**pold2 (DNA polymerase delta subunit 2), Danio rerio**

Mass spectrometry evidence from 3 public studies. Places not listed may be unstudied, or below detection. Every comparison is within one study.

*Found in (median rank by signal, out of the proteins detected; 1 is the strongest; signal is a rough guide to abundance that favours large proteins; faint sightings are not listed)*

- sperm — #1700 of 4700 (1 study)
- PAC2 cells — #2200 of 6400 (1 study)
- larval trunk — #4100 of 6800 (1 study)

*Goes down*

- day 14 (stationary phase) vs day 8 (exponential phase) [zebrafish PAC2 embryonic cell line cultured cells]: 1.5x (n=4)
- day 28 (late stationary phase) vs day 4 (early exponential phase) [zebrafish PAC2 embryonic cell line cultured cells]: 3.2x (n=3)
- day 18 (early stationary phase) vs day 7 (mid-exponential phase) [zebrafish PAC2 embryonic cell line cultured cells]: 2.4x (n=3)